== TG 18:3_18:3_18:1 ==

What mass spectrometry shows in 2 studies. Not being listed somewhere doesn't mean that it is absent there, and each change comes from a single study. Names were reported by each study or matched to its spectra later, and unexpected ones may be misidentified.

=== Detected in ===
• blood plasma (Homo sapiens): 1 study
• lung (Mus musculus): 1 study
• lung (Mus musculus with Mycobacterium tuberculosis): 1 study

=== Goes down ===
• 12 weeks after Mycobacterium tuberculosis infection vs uninfected, in lung of adult female BALB/c mice: 2.1× (n=5)